**LOC547643 (5-methyltetrahydropteroyltriglutamate--homocysteine S-methyltransferase) in Glycine max**

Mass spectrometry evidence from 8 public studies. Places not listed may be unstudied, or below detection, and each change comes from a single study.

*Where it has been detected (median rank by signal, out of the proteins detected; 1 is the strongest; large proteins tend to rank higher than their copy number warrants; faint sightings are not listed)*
  root [no. 4 of 5500 (1 study)]
  radicle [no. 6 of 3100 (1 study)]
  leaf [no. 31 of 1900 (3 studies, 19 to 45)]
  tofu [no. 69 of 1300 (1 study)]
  alternative protein food [no. 140 of 4300 (1 study)]
  leaf (Glycine max with Tetranychus urticae) [no. 66 of 840 (1 study)]
  seed [no. 440 of 3500 (1 study)]

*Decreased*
  Tetranychus urticae infestation (21 days) vs not infested, in leaves of soybean plants (Glycine max): 2× (n=3)